# puuE (4-aminobutyrate aminotransferase PuuE) in Escherichia coli

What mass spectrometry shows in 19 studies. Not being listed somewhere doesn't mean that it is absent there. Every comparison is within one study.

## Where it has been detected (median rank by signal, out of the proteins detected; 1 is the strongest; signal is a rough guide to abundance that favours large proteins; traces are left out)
- cultured cells	#950 of 2100 (13 studies, middle half 780 to 1300)
- biofilm	#1100 of 2400 (1 study)

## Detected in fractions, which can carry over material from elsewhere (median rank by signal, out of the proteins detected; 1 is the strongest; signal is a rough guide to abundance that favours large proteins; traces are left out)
- cultured cells, soluble high molecular weight fraction	#390 of 1800 (1 study)

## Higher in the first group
- ssrA deletion vs wild type, both with pMW118 vector [Escherichia coli BW25113 cultures carrying the pMW118 vector]: quantified only in ΔssrA (n=3)
- aerobic vs anaerobic growth, wild type [Escherichia coli K-12 MG1655 cells grown in MOPS glucose minimal medium]: 2× (n=3)
- Resc4 expression vs natural metC expression [soluble fraction of E. coli delta metC cells grown in minimal medium to stationary phase]: 2.6× (n=3)

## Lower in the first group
- pta mutant vs wild type [Escherichia coli cells]: 4.1× (n=3)
- editing-deficient IleRS vs wild-type IleRS, both with clpB deletion and valine added [Escherichia coli K-12 cells]: 3× (n=4)
- editing-deficient IleRS vs wild-type IleRS, both with clpB deletion and norvaline added [Escherichia coli K-12 cells]: 8.2× (n=4)
- valine added vs no addition, editing-deficient IleRS with clpB deletion [Escherichia coli K-12 cells]: 3.1× (n=4)
- norvaline added vs no addition, editing-deficient IleRS with clpB deletion [Escherichia coli K-12 cells]: 2.5× (n=4); this study has 2 more such comparisons
- early stationary phase vs exponential phase [Escherichia coli K-12 DH5α cells grown in M9LB medium]: 1.6× (n=3)
- lon E240K suppressor vs rnpA49 parent, both at 30 C [Escherichia coli K-12 MG1655 cultures]: 13× (n=2)
- lon E240K suppressor vs rnpA49 parent, both at 40 C [Escherichia coli K-12 MG1655 cultures]: 9.6× (n=2)
- 5x rnpA49 amplification vs rnpA49 parent, both at 30 C [Escherichia coli K-12 MG1655 cultures]: 2.7× (n=2)
- 5x rnpA49 amplification vs rnpA49 parent, both at 40 C [Escherichia coli K-12 MG1655 cultures]: 2.9× (n=2)
- glucose plus casamino acids vs glucose only, wild type [Escherichia coli BW25113 cells grown in M9 minimal medium]: 2.6× (n=3)
- glucose plus casamino acids vs glucose only, strain LY177 [Escherichia coli cells grown in M9 minimal medium]: 2× (n=3)
- stationary phase (22 h) vs exponential phase (3 h) [Escherichia coli BLR(DE3) cells grown in Luria Bertani broth]: 5.7× (n=5)
- tolC ybjP double deletion vs wild type, exponential phase [Escherichia coli BW25113 cells grown in Mueller Hinton broth, exponential phase]: 22× (n=3)
- tolC ybjP double deletion vs wild type, stationary phase [Escherichia coli BW25113 cells grown in Mueller Hinton broth, stationary phase]: 14× (n=3)